## Protein abundance in human CD34+ cells from mobilized peripheral blood of healthy donors [1-296 of 8304]

Healthy donors were given growth-factor mobilization, which releases hematopoietic stem and progenitor cells into the circulation. CD34+ cells were then isolated from the blood by magnetic sorting. CD34 marks immature blood-forming cells, so these cells are the normal counterpart of leukemic stem and progenitor cells. Whole-cell lysates were analysed by label-free mass spectrometry.

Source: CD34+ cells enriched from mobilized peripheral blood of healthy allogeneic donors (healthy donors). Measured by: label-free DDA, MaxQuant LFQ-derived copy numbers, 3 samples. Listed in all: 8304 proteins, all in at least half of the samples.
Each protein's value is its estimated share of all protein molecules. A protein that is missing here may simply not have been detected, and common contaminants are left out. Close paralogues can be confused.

1. Histone H4 (H4C1) [5900 ppm]
2. Histone H2B type 1-K (H2BC12/H2BC12L/H2BC4) [5700 ppm]
3. Histone H2A type 1-B/E (H2AC4/H2AC25/H2AC6) [5400 ppm]
4. Histone H3.3 (H3-3A) [3200 ppm]
5. Actin, cytoplasmic 1 (ACTB/ACTG1) [2200 ppm]
6. Ubiquitin-ribosomal protein eS31 fusion protein (RPS27A) [1500 ppm]
7. Protein S100-A8 (S100A8) [1100 ppm]
8. Hemoglobin subunit beta (HBB) [1000 ppm]
9. Peroxiredoxin-1 (PRDX1) [780 ppm]
10. Profilin-1 (PFN1) [770 ppm]
11. Histone H1.5 (H1-5) [700 ppm]
12. Alpha-enolase (ENO1) [670 ppm]
13. Cofilin-1 (CFL1) [670 ppm]
14. Hemoglobin subunit delta (HBD) [640 ppm]
15. Histone H1.4 (H1-4) [610 ppm]
16. Hemoglobin subunit alpha (HBA1) [600 ppm]
17. Triosephosphate isomerase (TPI1) [580 ppm]
18. Protein S100-A9 (S100A9) [500 ppm]
19. Glyceraldehyde-3-phosphate dehydrogenase (GAPDH) [490 ppm]
20. Peptidyl-prolyl cis-trans isomerase A (PPIA) [470 ppm]
21. Glutathione S-transferase P (GSTP1) [460 ppm]
22. Tubulin alpha-1A chain (TUBA1A) [450 ppm]
23. Tubulin beta-4B chain (TUBB4B) [430 ppm]
24. Vimentin (VIM) [400 ppm]
25. Annexin A1 (ANXA1) [360 ppm]
26. Heterogeneous nuclear ribonucleoprotein A1 (HNRNPA1) [350 ppm]
27. Elongation factor 1-alpha 1 (EEF1A1) [350 ppm]
28. Rho GDP-dissociation inhibitor 2 (ARHGDIB) [340 ppm]
29. Nucleophosmin (NPM1) [340 ppm]
30. Heterogeneous nuclear ribonucleoproteins A2/B1 (HNRNPA2B1) [330 ppm]
31. Phosphoglycerate kinase 1 (PGK1) [320 ppm]
32. 10 kDa heat shock protein, mitochondrial (HSPE1) [320 ppm]
33. Peptidyl-prolyl cis-trans isomerase A-like 4A (PPIAL4A) [310 ppm]
34. Plastin-2 (LCP1) [300 ppm]
35. Peroxiredoxin-6 (PRDX6) [300 ppm]
36. 14-3-3 protein beta/alpha (YWHAB) [300 ppm]
37. Heterogeneous nuclear ribonucleoprotein K (HNRNPK) [290 ppm]
38. L-lactate dehydrogenase A chain (LDHA) [270 ppm]
39. Heat shock cognate 71 kDa protein (HSPA8) [270 ppm]
40. Protein S100-A4 (S100A4) [250 ppm]
41. Nucleolin (NCL) [250 ppm]
42. Heat shock protein HSP 90-alpha (HSP90AA1) [240 ppm]
43. Transaldolase (TALDO1) [240 ppm]
44. Pyruvate kinase PKM (PKM) [240 ppm]
45. Lysozyme C (LYZ) [240 ppm]
46. L-lactate dehydrogenase B chain (LDHB) [230 ppm]
47. Stathmin (STMN1) [230 ppm]
48. Fructose-bisphosphate aldolase A (ALDOA) [230 ppm]
49. 60 kDa heat shock protein, mitochondrial (HSPD1) [220 ppm]
50. Transgelin-2 (TAGLN2) [220 ppm]
51. Core histone macro-H2A.1 (MACROH2A1) [220 ppm]
52. ATP synthase F(1) complex subunit beta, mitochondrial (ATP5F1B) [210 ppm]
53. Peroxiredoxin-2 (PRDX2) [210 ppm]
54. Non-histone chromosomal protein HMG-17 (HMGN2) [210 ppm]
55. Macrophage migration inhibitory factor (MIF) [200 ppm]
56. 14-3-3 protein epsilon (YWHAE) [200 ppm]
57. Acidic leucine-rich nuclear phosphoprotein 32 family member A (ANP32A) [200 ppm]
58. Thioredoxin (TXN) [200 ppm]
59. ATP synthase F(1) complex subunit alpha, mitochondrial (ATP5F1A) [190 ppm]
60. Barrier-to-autointegration factor (BANF1) [190 ppm]
61. Leukocyte elastase inhibitor (SERPINB1) [180 ppm]
62. Phosphatidylethanolamine-binding protein 1 (PEBP1) [180 ppm]
63. Cytochrome c oxidase subunit 6B1 (COX6B1) [180 ppm]
64. Malate dehydrogenase, mitochondrial (MDH2) [180 ppm]
65. Calmodulin-1 (CALM1/CALM2/CALM3) [180 ppm]
66. Protein S100-A6 (S100A6) [180 ppm]
67. Hemoglobin subunit gamma-1 (HBG1) [180 ppm]
68. High mobility group protein B1 (HMGB1) [180 ppm]
69. Histone H2B type 1-O (H2BC17) [170 ppm]
70. Small ribosomal subunit protein uS3 (RPS3) [170 ppm]
71. 14-3-3 protein zeta/delta (YWHAZ) [170 ppm]
72. Adapter SH3BGRL (SH3BGRL) [170 ppm]
73. Proteasome activator complex subunit 1 (PSME1) [170 ppm]
74. Gamma-enolase (ENO2) [170 ppm]
75. Moesin (MSN) [160 ppm]
76. Thymosin beta-4 (TMSB4X) [160 ppm]
77. Heterogeneous nuclear ribonucleoprotein D0 (HNRNPD) [160 ppm]
78. Small ribosomal subunit protein eS27 (RPS27) [160 ppm]
79. Small ribosomal subunit protein uS4 (RPS9) [160 ppm]
80. Eukaryotic translation initiation factor 5A-1 (EIF5A) [160 ppm]
81. GTP-binding nuclear protein Ran (RAN) [160 ppm]
82. Large ribosomal subunit protein P1 (RPLP1) [150 ppm]
83. Prothymosin alpha (PTMA) [150 ppm]
84. Cytochrome c oxidase subunit NDUFA4 (NDUFA4) [150 ppm]
85. Heterogeneous nuclear ribonucleoproteins C1/C2 (HNRNPC) [150 ppm]
86. Tropomyosin alpha-3 chain (TPM3) [150 ppm]
87. Small ribosomal subunit protein eS19 (RPS19) [150 ppm]
88. Large ribosomal subunit protein P2 (RPLP2) [150 ppm]
89. Fatty acid-binding protein 5 (FABP5) [150 ppm]
90. Thioredoxin-dependent peroxide reductase, mitochondrial (PRDX3) [140 ppm]
91. Neutrophil defensin 1 (DEFA1) [140 ppm]
92. Ras-related C3 botulinum toxin substrate 3 (RAC3) [140 ppm]
93. Lamin-B1 (LMNB1) [140 ppm]
94. Chloride intracellular channel protein 1 (CLIC1) [140 ppm]
95. Adenylate kinase 2, mitochondrial (AK2) [140 ppm]
96. High mobility group protein B2 (HMGB2) [140 ppm]
97. Catalase (CAT) [140 ppm]
98. Serine/arginine-rich splicing factor 1 (SRSF1) [140 ppm]
99. Small ribosomal subunit protein uS13 (RPS18) [140 ppm]
100. Large ribosomal subunit protein uL15 (RPL27A) [130 ppm]
101. Poly(rC)-binding protein 2 (PCBP2) [130 ppm]
102. Protein S100-A11 (S100A11) [130 ppm]
103. Small ribosomal subunit protein uS15 (RPS13) [130 ppm]
104. Heterogeneous nuclear ribonucleoprotein H (HNRNPH1) [130 ppm]
105. Peptidyl-prolyl cis-trans isomerase B (PPIB) [130 ppm]
106. Small ribosomal subunit protein eS10 (RPS10) [120 ppm]
107. Protein disulfide-isomerase A3 (PDIA3) [120 ppm]
108. Large ribosomal subunit protein eL30 (RPL30) [120 ppm]
109. Protein SET (SET) [120 ppm]
110. Superoxide dismutase [Cu-Zn] (SOD1) [120 ppm]
111. Heat shock protein HSP 90-beta (HSP90AB1) [120 ppm]
112. Peroxiredoxin-5, mitochondrial (PRDX5) [120 ppm]
113. Large ribosomal subunit protein uL11 (RPL12) [120 ppm]
114. ADP/ATP translocase 2 (SLC25A5) [120 ppm]
115. Serine/arginine-rich splicing factor 3 (SRSF3) [120 ppm]
116. Histone H2A.V (H2AZ2) [120 ppm]
117. Elongation factor Tu, mitochondrial (TUFM) [110 ppm]
118. Calreticulin (CALR) [110 ppm]
119. Large ribosomal subunit protein eL31 (RPL31) [110 ppm]
120. Elongation factor 2 (EEF2) [110 ppm]
121. Adenosine 5'-monophosphoramidase HINT1 (HINT1) [110 ppm]
122. Ras-related C3 botulinum toxin substrate 2 (RAC2) [110 ppm]
123. Activated RNA polymerase II transcriptional coactivator p15 (SUB1) [110 ppm]
124. Putative small nuclear ribonucleoprotein G-like protein 15 (SNRPGP15/SNRPG) [110 ppm]
125. Small ribosomal subunit protein eS28 (RPS28) [110 ppm]
126. Small ribosomal subunit protein uS17 (RPS11) [110 ppm]
127. Small ribosomal subunit protein uS10 (RPS20) [110 ppm]
128. Small nuclear ribonucleoprotein Sm D2 (SNRPD2) [110 ppm]
129. Parkinson disease protein 7 (PARK7) [110 ppm]
130. ATP synthase peripheral stalk subunit d, mitochondrial (ATP5PD) [110 ppm]
131. Signal recognition particle 14 kDa protein (SRP14) [100 ppm]
132. Transketolase (TKT) [100 ppm]
133. Small ribosomal subunit protein eS4, X isoform (RPS4X) [100 ppm]
134. X-ray repair cross-complementing protein 6 (XRCC6) [100 ppm]
135. Nucleoside diphosphate kinase B (NME2) [100 ppm]
136. Small ribosomal subunit protein eS8 (RPS8) [100 ppm]
137. Signal recognition particle 9 kDa protein (SRP9) [100 ppm]
138. Annexin A5 (ANXA5) [100 ppm]
139. Histone H2AX (H2AX) [100 ppm]
140. Acidic leucine-rich nuclear phosphoprotein 32 family member B (ANP32B) [100 ppm]
141. Prohibitin 1 (PHB1) [100 ppm]
142. Small ribosomal subunit protein eS1 (RPS3A) [100 ppm]
143. Small ribosomal subunit protein eS25 (RPS25) [99 ppm]
144. Small ribosomal subunit protein uS11 (RPS14) [99 ppm]
145. Galectin-1 (LGALS1) [99 ppm]
146. DNA repair nuclease/redox regulator APEX1 (APEX1) [98 ppm]
147. Heterogeneous nuclear ribonucleoprotein U (HNRNPU) [97 ppm]
148. Large ribosomal subunit protein uL14 (RPL23) [97 ppm]
149. Actin, alpha skeletal muscle (ACTA1) [97 ppm]
150. Myosin light polypeptide 6 (MYL6) [94 ppm]
151. Heterogeneous nuclear ribonucleoprotein C-like 3 (HNRNPCL3/HNRNPCL1/HNRNPCL4) [94 ppm]
152. ATP synthase F(0) complex subunit g, mitochondrial (ATP5MG) [93 ppm]
153. Annexin A2 (ANXA2) [93 ppm]
154. Cell division control protein 42 homolog (CDC42) [93 ppm]
155. Large ribosomal subunit protein eL18 (RPL18) [93 ppm]
156. Hepatoma-derived growth factor (HDGF) [92 ppm]
157. Heterogeneous nuclear ribonucleoprotein A3 (HNRNPA3) [92 ppm]
158. Small ribosomal subunit protein uS2 (RPSA) [92 ppm]
159. SH3 domain-binding glutamic acid-rich-like protein 3 (SH3BGRL3) [91 ppm]
160. Small ribosomal subunit protein RACK1 (RACK1) [91 ppm]
161. Coronin-1A (CORO1A) [90 ppm]
162. Cytochrome c oxidase subunit 5B, mitochondrial (COX5B) [89 ppm]
163. Phosphoglycerate mutase 1 (PGAM1) [88 ppm]
164. Small ribosomal subunit protein uS5 (RPS2) [88 ppm]
165. RNA-binding motif protein, X chromosome (RBMX) [86 ppm]
166. Non-POU domain-containing octamer-binding protein (NONO) [86 ppm]
167. Heat shock protein beta-1 (HSPB1) [85 ppm]
168. Small ribosomal subunit protein eS12 (RPS12) [85 ppm]
169. Non-selective voltage-gated ion channel VDAC1 (VDAC1) [84 ppm]
170. Peptidyl-prolyl cis-trans isomerase FKBP1A (FKBP1A) [84 ppm]
171. Proteasome activator complex subunit 2 (PSME2) [84 ppm]
172. Malate dehydrogenase, cytoplasmic (MDH1) [84 ppm]
173. Large ribosomal subunit protein uL24 (RPL26) [83 ppm]
174. Superoxide dismutase [Mn], mitochondrial (SOD2) [83 ppm]
175. F-actin-capping protein subunit beta (CAPZB) [83 ppm]
176. Heterogeneous nuclear ribonucleoprotein M (HNRNPM) [82 ppm]
177. Ubiquitin-conjugating enzyme E2 N (UBE2N) [82 ppm]
178. Large ribosomal subunit protein eL6 (RPL6) [82 ppm]
179. Isocitrate dehydrogenase [NADP], mitochondrial (IDH2) [82 ppm]
180. Tubulin beta chain (TUBB) [82 ppm]
181. Cytochrome c oxidase subunit 4 isoform 1, mitochondrial (COX4I1) [82 ppm]
182. Large ribosomal subunit protein uL10 (RPLP0) [81 ppm]
183. Small ribosomal subunit protein eS21 (RPS21) [81 ppm]
184. Myosin regulatory light chain 12B (MYL12B/MYL12A) [81 ppm]
185. Plastin-3 (PLS3) [80 ppm]
186. Large ribosomal subunit protein uL5 (RPL11) [79 ppm]
187. SUMO-conjugating enzyme UBC9 (UBE2I) [79 ppm]
188. Glutathione S-transferase omega-1 (GSTO1) [79 ppm]
189. Dynein light chain 1, cytoplasmic (DYNLL1) [79 ppm]
190. Endoplasmic reticulum chaperone BiP (HSPA5) [78 ppm]
191. High mobility group protein HMG-I/HMG-Y (HMGA1) [77 ppm]
192. Small ribosomal subunit protein uS7 (RPS5) [76 ppm]
193. NHP2-like protein 1 (SNU13) [76 ppm]
194. Heat shock 70 kDa protein 1A (HSPA1A/HSPA1B) [75 ppm]
195. Large ribosomal subunit protein eL8 (RPL7A) [75 ppm]
196. Small ribosomal subunit protein eS6 (RPS6) [75 ppm]
197. Adenylyl cyclase-associated protein 1 (CAP1) [75 ppm]
198. Transforming protein RhoA (RHOA) [74 ppm]
199. Prostaglandin E synthase 3 (PTGES3) [74 ppm]
200. 14-3-3 protein theta (YWHAQ) [74 ppm]
201. Annexin A6 (ANXA6) [74 ppm]
202. Large ribosomal subunit protein uL30 (RPL7) [73 ppm]
203. Cystatin-B (CSTB) [72 ppm]
204. Aldehyde dehydrogenase 1A1 (ALDH1A1) [72 ppm]
205. Histone H2A type 2-B (H2AC21) [71 ppm]
206. Large ribosomal subunit protein uL1 (RPL10A) [71 ppm]
207. D-dopachrome decarboxylase (DDT) [70 ppm]
208. ATP synthase F(0) complex subunit e, mitochondrial (ATP5ME) [70 ppm]
209. Actin-related protein 3 (ACTR3) [70 ppm]
210. ADP-ribosylation factor 3 (ARF3/ARF1) [70 ppm]
211. Cytochrome c oxidase subunit 2 (MT-CO2) [70 ppm]
212. Myosin-9 (MYH9) [69 ppm]
213. Heterogeneous nuclear ribonucleoprotein D-like (HNRNPDL) [68 ppm]
214. 6-phosphogluconate dehydrogenase, decarboxylating (PGD) [68 ppm]
215. Large ribosomal subunit protein eL34 (RPL34) [68 ppm]
216. Transitional endoplasmic reticulum ATPase (VCP) [67 ppm]
217. Large ribosomal subunit protein uL22 (RPL17) [67 ppm]
218. Poly(rC)-binding protein 1 (PCBP1) [67 ppm]
219. Adenine phosphoribosyltransferase (APRT) [66 ppm]
220. Serine/arginine-rich splicing factor 2 (SRSF2) [66 ppm]
221. Protein disulfide-isomerase A6 (PDIA6) [66 ppm]
222. Ras-related protein Rab-11A (RAB11A) [65 ppm]
223. Large ribosomal subunit protein uL23 (RPL23A) [65 ppm]
224. Beta-2-microglobulin (B2M) [65 ppm]
225. Large ribosomal subunit protein eL14 (RPL14) [65 ppm]
226. Large ribosomal subunit protein eL22 (RPL22) [64 ppm]
227. HLA class I histocompatibility antigen, A alpha chain (HLA-A) [64 ppm]
228. Chromobox protein homolog 3 (CBX3) [64 ppm]
229. Small ribosomal subunit protein uS9 (RPS16) [63 ppm]
230. Stress-70 protein, mitochondrial (HSPA9) [63 ppm]
231. rRNA 2'-O-methyltransferase fibrillarin (FBL) [63 ppm]
232. Heterogeneous nuclear ribonucleoprotein L (HNRNPL) [63 ppm]
233. Histone H1.0 (H1-0) [63 ppm]
234. Myotrophin (MTPN) [62 ppm]
235. X-ray repair cross-complementing protein 5 (XRCC5) [62 ppm]
236. Large ribosomal subunit protein uL4 (RPL4) [61 ppm]
237. Aldo-keto reductase family 1 member A1 (AKR1A1) [61 ppm]
238. ATP-dependent RNA helicase DDX39A (DDX39A) [61 ppm]
239. Proliferating cell nuclear antigen (PCNA) [60 ppm]
240. Eukaryotic initiation factor 4A-I (EIF4A1) [60 ppm]
241. Small ubiquitin-related modifier 3 (SUMO3) [60 ppm]
242. Tubulin beta-2A chain (TUBB2A) [60 ppm]
243. Poly [ADP-ribose] polymerase 1 (PARP1) [60 ppm]
244. Single-stranded DNA-binding protein, mitochondrial (SSBP1) [59 ppm]
245. Protein disulfide-isomerase (P4HB) [59 ppm]
246. Endoplasmin (HSP90B1) [59 ppm]
247. Electron transfer flavoprotein subunit beta (ETFB) [59 ppm]
248. Large ribosomal subunit protein uL16 (RPL10) [59 ppm]
249. Large ribosomal subunit protein uL2 (RPL8) [59 ppm]
250. Alpha-actinin-4 (ACTN4) [59 ppm]
251. Heterogeneous nuclear ribonucleoprotein R (HNRNPR) [58 ppm]
252. Small ribosomal subunit protein uS12 (RPS23) [58 ppm]
253. Proteasome subunit alpha type-7 (PSMA7) [58 ppm]
254. Apoptosis-associated speck-like protein containing a CARD (PYCARD) [57 ppm]
255. Interleukin enhancer-binding factor 3 (ILF3) [57 ppm]
256. Ubiquitin-like modifier-activating enzyme 1 (UBA1) [57 ppm]
257. Large ribosomal subunit protein eL27 (RPL27) [56 ppm]
258. Large ribosomal subunit protein uL18 (RPL5) [56 ppm]
259. Lupus La protein (SSB) [55 ppm]
260. Small ribosomal subunit protein eS7 (RPS7) [55 ppm]
261. Large ribosomal subunit protein eL15 (RPL15) [55 ppm]
262. Ubiquitin-conjugating enzyme E2 L5 (UBE2L5) [55 ppm]
263. Myeloperoxidase (MPO) [55 ppm]
264. Small nuclear ribonucleoprotein Sm D3 (SNRPD3) [54 ppm]
265. Actin-related protein 2/3 complex subunit 4 (ARPC4) [54 ppm]
266. Ras-related protein Rab-7a (RAB7A) [54 ppm]
267. SERPINE1 mRNA-binding protein 1 (SERBP1) [53 ppm]
268. Tubulin alpha-4A chain (TUBA4A) [52 ppm]
269. Trifunctional enzyme subunit beta, mitochondrial (HADHB) [52 ppm]
270. Nuclear transport factor 2 (NUTF2) [52 ppm]
271. Large ribosomal subunit protein eL36 (RPL36) [52 ppm]
272. T-complex protein 1 subunit theta (CCT8) [52 ppm]
273. Proteasome subunit alpha type-1 (PSMA1) [52 ppm]
274. Rho GDP-dissociation inhibitor 1 (ARHGDIA) [52 ppm]
275. GTP:AMP phosphotransferase AK3, mitochondrial (AK3) [51 ppm]
276. Transcription intermediary factor 1-beta (TRIM28) [51 ppm]
277. Polypyrimidine tract-binding protein 1 (PTBP1) [51 ppm]
278. Cytochrome c oxidase subunit 6C (COX6C) [51 ppm]
279. RNA-binding protein 8A (RBM8A) [51 ppm]
280. Glia maturation factor gamma (GMFG) [51 ppm]
281. Large ribosomal subunit protein eL13 (RPL13) [51 ppm]
282. Cytochrome c oxidase subunit 7C, mitochondrial (COX7C) [50 ppm]
283. Heterogeneous nuclear ribonucleoprotein A0 (HNRNPA0) [50 ppm]
284. Vesicle-associated membrane protein 8 (VAMP8) [50 ppm]
285. Prohibitin-2 (PHB2) [50 ppm]
286. Dihydropyrimidinase-related protein 5 (DPYSL5) [50 ppm]
287. RNA-binding protein FUS (FUS) [49 ppm]
288. Electron transfer flavoprotein subunit alpha, mitochondrial (ETFA) [49 ppm]
289. Large ribosomal subunit protein uL13 (RPL13A) [49 ppm]
290. Large ribosomal subunit protein eL38 (RPL38) [49 ppm]
291. Coactosin-like protein (COTL1) [49 ppm]
292. Non-selective voltage-gated ion channel VDAC2 (VDAC2) [49 ppm]
293. Complement component 1 Q subcomponent-binding protein, mitochondrial (C1QBP) [49 ppm]
294. Protein DEK (DEK) [49 ppm]
295. ATPase inhibitor, mitochondrial (ATP5IF1) [49 ppm]
296. Calnexin (CANX) [48 ppm]

Histones, actin and glycolytic enzymes dominate the top of the list, as expected for small, nucleus-rich progenitor cells. The hemoglobin chains and the myeloid proteins S100A8, S100A9 and lysozyme most likely come from red cells and maturing myeloid cells carried over in the magnetic enrichment, so they do not represent the progenitors themselves. Values are shares of total protein, not absolute amounts.